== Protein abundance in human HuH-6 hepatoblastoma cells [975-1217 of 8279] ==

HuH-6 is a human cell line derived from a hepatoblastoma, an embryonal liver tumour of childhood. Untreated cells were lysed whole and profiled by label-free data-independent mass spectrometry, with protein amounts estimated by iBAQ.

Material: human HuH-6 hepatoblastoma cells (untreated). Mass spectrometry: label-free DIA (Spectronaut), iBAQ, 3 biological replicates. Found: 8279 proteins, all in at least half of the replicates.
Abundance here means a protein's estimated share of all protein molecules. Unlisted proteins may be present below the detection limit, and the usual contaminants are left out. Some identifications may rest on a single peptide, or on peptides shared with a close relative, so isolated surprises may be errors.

- Voltage-gated monoatomic cation channel TMEM109 (TMEM109) [110 ppm]
- Probable rRNA-processing protein EBP2 (EBNA1BP2) [110 ppm]
- Oligosaccharyltransferase complex subunit OSTC (OSTC) [110 ppm]
- DnaJ homolog subfamily B member 1 (DNAJB1) [110 ppm]
- Importin subunit alpha-4 (KPNA3) [110 ppm]
- Copper transport protein ATOX1 (ATOX1) [110 ppm]
- Glyoxylate reductase/hydroxypyruvate reductase (GRHPR) [110 ppm]
- Phosphatidylinositol transfer protein beta isoform (PITPNB) [110 ppm]
- OCIA domain-containing protein 1 (OCIAD1) [110 ppm]
- MYG1 exonuclease (MYG1) [110 ppm]
- RNA-binding protein 4B (RBM4B) [110 ppm]
- Malignant T-cell-amplified sequence 1 (MCTS1) [110 ppm]
- Cysteine and glycine-rich protein 1 (CSRP1) [110 ppm]
- Uroporphyrinogen decarboxylase (UROD) [110 ppm]
- Argininosuccinate lyase (ASL) [110 ppm]
- Cytochrome b-c1 complex subunit Rieske, mitochondrial (UQCRFS1) [110 ppm]
- Mannose-P-dolichol utilization defect 1 protein (MPDU1) [100 ppm]
- Serine/threonine-protein phosphatase PP1-beta catalytic subunit (PPP1CB) [100 ppm]
- 3-hydroxyisobutyrate dehydrogenase, mitochondrial (HIBADH) [100 ppm]
- Fructose-2,6-bisphosphatase TIGAR (TIGAR) [100 ppm]
- Alpha-endosulfine (ENSA) [100 ppm]
- Apoptosis-inducing factor 1, mitochondrial (AIFM1) [100 ppm]
- PRKC apoptosis WT1 regulator protein (PAWR) [100 ppm]
- Ubiquitin recognition factor in ER-associated degradation protein 1 (UFD1) [100 ppm]
- Dolichyl-diphosphooligosaccharide--protein glycosyltransferase subunit TMEM258 (TMEM258) [100 ppm]
- Eukaryotic translation initiation factor 3 subunit J (EIF3J) [100 ppm]
- Dynactin subunit 2 (DCTN2) [100 ppm]
- Gamma-glutamylcyclotransferase (GGCT) [100 ppm]
- Peptidyl-prolyl cis-trans isomerase D (PPID) [100 ppm]
- Xaa-Pro aminopeptidase 1 (XPNPEP1) [100 ppm]
- H/ACA ribonucleoprotein complex subunit DKC1 (DKC1) [100 ppm]
- Adenylosuccinate lyase (ADSL) [100 ppm]
- Carbonyl reductase [NADPH] 1 (CBR1) [100 ppm]
- Thyroid hormone receptor-associated protein 3 (THRAP3) [100 ppm]
- Sulfiredoxin-1 (SRXN1) [100 ppm]
- Small ubiquitin-related modifier 1 (SUMO1) [100 ppm]
- Translin (TSN) [100 ppm]
- Putative peptidyl-tRNA hydrolase PTRHD1 (PTRHD1) [100 ppm]
- Nucleolar protein 16 (NOP16) [100 ppm]
- Scaffold protein ILK (ILK) [100 ppm]
- Acylamino-acid-releasing enzyme (APEH) [100 ppm]
- RNA-binding protein 8A (RBM8A) [100 ppm]
- 15-hydroxyprostaglandin dehydrogenase [NAD(+)] (HPGD) [100 ppm]
- TRPM8 channel-associated factor 1 (TCAF1) [100 ppm]
- Adenylosuccinate synthetase isozyme 2 (ADSS2) [100 ppm]
- Integrin beta-1 (ITGB1) [100 ppm]
- Importin subunit alpha-3 (KPNA4) [100 ppm]
- Cancer-related nucleoside-triphosphatase (NTPCR) [100 ppm]
- Small ribosomal subunit protein bS1m (MRPS28) [100 ppm]
- Far upstream element-binding protein 3 (FUBP3) [99 ppm]
- Secernin-1 (SCRN1) [99 ppm]
- Tricarboxylate transport protein, mitochondrial (SLC25A1) [99 ppm]
- Insulin-like growth factor 2 mRNA-binding protein 2 (IGF2BP2) [99 ppm]
- Very-long-chain 3-oxoacyl-CoA reductase (HSD17B12) [99 ppm]
- Ras-related protein Rab-21 (RAB21) [99 ppm]
- Insulin-degrading enzyme (IDE) [99 ppm]
- Programmed cell death protein 10 (PDCD10) [98 ppm]
- Roundabout homolog 1 (ROBO1) [98 ppm]
- Protein DEK (DEK) [98 ppm]
- Dynein light chain roadblock-type 2 (DYNLRB2) [98 ppm]
- Alkyldihydroxyacetonephosphate synthase, peroxisomal (AGPS) [98 ppm]
- MICOS complex subunit MIC19 (CHCHD3) [98 ppm]
- Bromodomain-containing protein 3 (BRD3) [98 ppm]
- Cyclin-dependent kinases regulatory subunit 2 (CKS2) [98 ppm]
- ADP-ribosylation factor-like protein 1 (ARL1) [98 ppm]
- Mitochondrial fission factor (MFF) [98 ppm]
- Purine nucleoside phosphorylase (PNP) [97 ppm]
- Pirin (PIR) [97 ppm]
- Histidine--tRNA ligase, cytoplasmic (HARS1) [97 ppm]
- Ataxin-2-like protein (ATXN2L) [97 ppm]
- Histone deacetylase 1 (HDAC1) [97 ppm]
- Protein phosphatase methylesterase 1 (PPME1) [97 ppm]
- Uridine 5'-monophosphate synthase (UMPS) [97 ppm]
- Mitochondrial import receptor subunit TOM70 (TOMM70) [97 ppm]
- Argininosuccinate synthase (ASS1) [97 ppm]
- Bleomycin hydrolase (BLMH) [97 ppm]
- Intraflagellar transport protein 25 homolog (IFT25) [97 ppm]
- Guanine nucleotide-binding protein-like 3 (GNL3) [97 ppm]
- Putative RNA-binding protein Luc7-like 2 (LUC7L2) [97 ppm]
- Polyglutamine-binding protein 1 (PQBP1) [96 ppm]
- Plastin-3 (PLS3) [96 ppm]
- E3 ubiquitin-protein ligase RBX1 (RBX1) [96 ppm]
- Cytochrome c1, heme protein, mitochondrial (CYC1) [96 ppm]
- Serrate RNA effector molecule homolog (SRRT) [95 ppm]
- ADP-ribosylation factor GTPase-activating protein 1 (ARFGAP1) [95 ppm]
- Exportin-1 (XPO1) [95 ppm]
- Interferon-inducible double-stranded RNA-dependent protein kinase activator A (PRKRA) [95 ppm]
- GMP reductase 2 (GMPR2) [95 ppm]
- Aminopeptidase B (RNPEP) [95 ppm]
- RNA-binding protein FXR1 (FXR1) [95 ppm]
- Ubiquitin-associated protein 2-like (UBAP2L) [95 ppm]
- N(G),N(G)-dimethylarginine dimethylaminohydrolase 1 (DDAH1) [95 ppm]
- ATPase GET3 (GET3) [95 ppm]
- Adipose-secreted signaling protein (ADISSP) [94 ppm]
- Trafficking protein particle complex subunit 3 (TRAPPC3) [94 ppm]
- Cold shock domain-containing protein E1 (CSDE1) [94 ppm]
- Protein transport protein Sec24C (SEC24C) [94 ppm]
- Guanidino acid hydrolase, mitochondrial (AGMAT) [94 ppm]
- NAD(P)H-hydrate epimerase (NAXE) [94 ppm]
- Probable ATP-dependent RNA helicase DDX6 (DDX6) [94 ppm]
- NADH dehydrogenase [ubiquinone] iron-sulfur protein 3, mitochondrial (NDUFS3) [93 ppm]
- Transmembrane protein 33 (TMEM33) [93 ppm]
- U3 small nucleolar ribonucleoprotein protein IMP4 (IMP4) [93 ppm]
- MKI67 FHA domain-interacting nucleolar phosphoprotein (NIFK) [93 ppm]
- Dihydropyrimidinase-related protein 2 (DPYSL2) [93 ppm]
- Leucine--tRNA ligase, cytoplasmic (LARS1) [93 ppm]
- U5 small nuclear ribonucleoprotein 40 kDa protein (SNRNP40) [93 ppm]
- Vacuolar protein sorting-associated protein 26A (VPS26A) [93 ppm]
- Alpha-taxilin (TXLNA) [93 ppm]
- NADH dehydrogenase [ubiquinone] 1 beta subcomplex subunit 4 (NDUFB4) [93 ppm]
- Transgelin (TAGLN) [93 ppm]
- Basigin (BSG) [93 ppm]
- U1 small nuclear ribonucleoprotein C (SNRPC) [93 ppm]
- Dolichyl-diphosphooligosaccharide--protein glycosyltransferase subunit STT3A (STT3A) [92 ppm]
- 5-hydroxymethyl-dUMP N-hydrolase (DNPH1) [92 ppm]
- Transmembrane 9 superfamily member 2 (TM9SF2) [92 ppm]
- Probable E3 ubiquitin-protein ligase HERC4 (HERC4) [92 ppm]
- Calcium-regulated heat-stable protein 1 (CARHSP1) [92 ppm]
- Glutathione reductase, mitochondrial (GSR) [91 ppm]
- mRNA export factor RAE1 (RAE1) [91 ppm]
- Glutaminase kidney isoform, mitochondrial (GLS) [91 ppm]
- Persulfide dioxygenase ETHE1, mitochondrial (ETHE1) [91 ppm]
- Peptidyl-prolyl cis-trans isomerase FKBP10 (FKBP10) [91 ppm]
- ADP-ribosylation factor-like protein 8A (ARL8A) [91 ppm]
- Succinate--CoA ligase [GDP-forming] subunit beta, mitochondrial (SUCLG2) [91 ppm]
- Hydroxysteroid dehydrogenase-like protein 2 (HSDL2) [91 ppm]
- Erlin-2 (ERLIN2) [91 ppm]
- Kinesin-1 heavy chain (KIF5B) [91 ppm]
- Ubiquitin-like protein ATG12 (ATG12) [90 ppm]
- Alpha-adducin (ADD1) [90 ppm]
- Scaffold attachment factor B2 (SAFB2) [90 ppm]
- S-methyl-5'-thioadenosine phosphorylase (MTAP) [90 ppm]
- Cytochrome b-c1 complex subunit 8 (UQCRQ) [90 ppm]
- ERO1-like protein alpha (ERO1A) [90 ppm]
- Histone deacetylase complex subunit SAP18 (SAP18) [90 ppm]
- Proteasome activator complex subunit 1 (PSME1) [90 ppm]
- PALM2-AKAP2 fusion protein (PALM2AKAP2) [90 ppm]
- Inositol-3-phosphate synthase 1 (ISYNA1) [90 ppm]
- Lon protease homolog, mitochondrial (LONP1) [90 ppm]
- Aflatoxin B1 aldehyde reductase member 2 (AKR7A2) [90 ppm]
- DNA topoisomerase 2-alpha (TOP2A) [90 ppm]
- Chromosome transmission fidelity protein 18 homolog (CHTF18) [89 ppm]
- PCNA-associated factor (PCLAF) [89 ppm]
- Clustered mitochondria protein homolog (CLUH) [89 ppm]
- Unconventional myosin-Ic (MYO1C) [89 ppm]
- Heme oxygenase 2 (HMOX2) [89 ppm]
- Apoptosis regulator BAX (BAX) [89 ppm]
- Dolichol-phosphate mannosyltransferase subunit 1 (DPM1) [89 ppm]
- Developmentally-regulated GTP-binding protein 1 (DRG1) [89 ppm]
- Phosphoacetylglucosamine mutase (PGM3) [89 ppm]
- GrpE protein homolog 1, mitochondrial (GRPEL1) [88 ppm]
- Rho guanine nucleotide exchange factor 16 (ARHGEF16) [88 ppm]
- PDZ and LIM domain protein 5 (PDLIM5) [88 ppm]
- SPATS2-like protein (SPATS2L) [88 ppm]
- Galactose mutarotase (GALM) [88 ppm]
- tRNA methyltransferase 10 homolog C (TRMT10C) [88 ppm]
- Calpain-2 catalytic subunit (CAPN2) [88 ppm]
- Protein phosphatase inhibitor 2 (PPP1R2) [88 ppm]
- Drebrin-like protein (DBNL) [88 ppm]
- BRCA2 and CDKN1A-interacting protein (BCCIP) [88 ppm]
- Cytoplasmic dynein 1 heavy chain 1 (DYNC1H1) [87 ppm]
- Mitochondrial carrier homolog 2 (MTCH2) [87 ppm]
- Non-selective voltage-gated ion channel VDAC3 (VDAC3) [87 ppm]
- Elongin-B (ELOB) [87 ppm]
- MICOS complex subunit MIC13 (MICOS13) [87 ppm]
- Transportin-1 (TNPO1) [87 ppm]
- Mitochondrial import inner membrane translocase subunit TIM44 (TIMM44) [87 ppm]
- Diphosphomevalonate decarboxylase (MVD) [87 ppm]
- Cytoplasmic aconitate hydratase (ACO1) [87 ppm]
- FACT complex subunit SPT16 (SUPT16H) [87 ppm]
- Calcium/calmodulin-dependent protein kinase type II subunit delta (CAMK2D) [87 ppm]
- Charged multivesicular body protein 5 (CHMP5) [87 ppm]
- GDP-mannose 4,6 dehydratase (GMDS) [87 ppm]
- General transcription factor IIF subunit 2 (GTF2F2) [87 ppm]
- Rab GDP dissociation inhibitor alpha (GDI1) [87 ppm]
- Extended synaptotagmin-1 (ESYT1) [87 ppm]
- Cytotoxic granule associated RNA binding protein TIA1 (TIA1) [86 ppm]
- ATP-dependent DNA helicase Q1 (RECQL) [86 ppm]
- Very long-chain specific acyl-CoA dehydrogenase, mitochondrial (ACADVL) [86 ppm]
- Importin-7 (IPO7) [86 ppm]
- LRP chaperone MESD (MESD) [86 ppm]
- Ubiquitin carboxyl-terminal hydrolase isozyme L5 (UCHL5) [86 ppm]
- Large proline-rich protein BAG6 (BAG6) [86 ppm]
- Cytochrome b-c1 complex subunit 7 (UQCRB) [86 ppm]
- c-Myc-binding protein (MYCBP) [86 ppm]
- Succinate--CoA ligase [ADP/GDP-forming] subunit alpha, mitochondrial (SUCLG1) [86 ppm]
- Protein enabled homolog (ENAH) [86 ppm]
- Aconitate hydratase, mitochondrial (ACO2) [86 ppm]
- DnaJ homolog subfamily C member 7 (DNAJC7) [86 ppm]
- Mortality factor 4-like protein 2 (MORF4L2) [86 ppm]
- Glutathione S-transferase 3, mitochondrial (MGST3) [86 ppm]
- Leukotriene A-4 hydrolase (LTA4H) [86 ppm]
- 26S proteasome non-ATPase regulatory subunit 9 (PSMD9) [85 ppm]
- Glutathione S-transferase kappa 1 (GSTK1) [85 ppm]
- Transmembrane 9 superfamily member 4 (TM9SF4) [85 ppm]
- RNA-binding protein 12 (RBM12) [85 ppm]
- Signal peptidase complex subunit 2 (SPCS2) [85 ppm]
- Phosphomevalonate kinase (PMVK) [85 ppm]
- Actin-like protein 6A (ACTL6A) [84 ppm]
- Glia maturation factor beta (GMFB) [84 ppm]
- Protein transport protein Sec23B (SEC23B) [84 ppm]
- AP-2 complex subunit mu (AP2M1) [84 ppm]
- Uncharacterized protein C11orf98 (C11orf98) [84 ppm]
- Autophagy-related protein 16-1 (ATG16L1) [84 ppm]
- Large ribosomal subunit protein mL41 (MRPL41) [84 ppm]
- Tubulin-folding cofactor B (TBCB) [84 ppm]
- Protein ERGIC-53 (LMAN1) [84 ppm]
- Ethylmalonyl-CoA decarboxylase (ECHDC1) [84 ppm]
- Replication factor C subunit 4 (RFC4) [84 ppm]
- Tryptophan--tRNA ligase, cytoplasmic (WARS1) [84 ppm]
- Ataxin-10 (ATXN10) [84 ppm]
- Platelet-activating factor acetylhydrolase IB subunit alpha1 (PAFAH1B3) [84 ppm]
- Prolyl 4-hydroxylase subunit alpha-1 (P4HA1) [84 ppm]
- Sterol-4-alpha-carboxylate 3-dehydrogenase, decarboxylating (NSDHL) [83 ppm]
- Prefoldin subunit 4 (PFDN4) [83 ppm]
- U5 small nuclear ribonucleoprotein 200 kDa helicase (SNRNP200) [83 ppm]
- Neutral amino acid transporter B(0) (SLC1A5) [83 ppm]
- Lysosomal protective protein (CTSA) [83 ppm]
- Mitochondrial antiviral-signaling protein (MAVS) [83 ppm]
- ATP-binding cassette sub-family B member 6 (ABCB6) [83 ppm]
- Ubiquitin carboxyl-terminal hydrolase isozyme L3 (UCHL3) [83 ppm]
- Serine/threonine-protein kinase 24 (STK24) [83 ppm]
- NF-kappa-B-repressing factor (NKRF) [83 ppm]
- Acyl-protein thioesterase 1 (LYPLA1) [83 ppm]
- Large ribosomal subunit protein bL17m (MRPL17) [83 ppm]
- Transmembrane protein 43 (TMEM43) [82 ppm]
- General transcription factor II-I (GTF2I) [82 ppm]
- Alpha-crystallin B chain (CRYAB) [82 ppm]
- N-alpha-acetyltransferase 15, NatA auxiliary subunit (NAA15) [82 ppm]
- Aspartyl/asparaginyl beta-hydroxylase (ASPH) [82 ppm]
- Phosphomannomutase 2 (PMM2) [82 ppm]
- Myotrophin (MTPN) [82 ppm]
- Ubiquitin-conjugating enzyme E2 S (UBE2S) [82 ppm]
- Protein PBDC1 (PBDC1) [82 ppm]
- Small ribosomal subunit protein bS6m (MRPS6) [81 ppm]
- Acyl-CoA-binding protein (DBI) [81 ppm]
- Protein FAM162A (FAM162A) [81 ppm]
- AP-2 complex subunit sigma (AP2S1) [81 ppm]
- Beta-hexosaminidase subunit alpha (HEXA) [81 ppm]
- Pre-rRNA-processing protein TSR1 homolog (TSR1) [81 ppm]
- DnaJ homolog subfamily C member 3 (DNAJC3) [81 ppm]
- Pyrroline-5-carboxylate reductase 1, mitochondrial (PYCR1) [81 ppm]
- V-type proton ATPase subunit E 1 (ATP6V1E1) [81 ppm]